## Plasmodium falciparum PF3D7_1242900 – Mitochondrial import inner membrane translocase subunit

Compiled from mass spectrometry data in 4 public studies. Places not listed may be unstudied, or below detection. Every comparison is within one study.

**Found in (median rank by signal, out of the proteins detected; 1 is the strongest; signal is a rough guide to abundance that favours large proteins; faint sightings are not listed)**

- asexual blood stage (Plasmodium falciparum with Homo sapiens) — rank 850 of 5900 (1 study)
- cultured cells (Plasmodium falciparum with Homo sapiens) — rank 900 of 2500 (1 study)
- cultured cells — rank 1100 of 3500 (1 study)

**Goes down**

- Plasmodium falciparum parasites in cultured human red blood cells, whole cell lysate | GID1 knockout vs wild type | 1.6× (n=5)
- Plasmodium falciparum parasites in cultured human red blood cells, whole cell lysate | GID2 knockout vs wild type | 2.2× (n=5)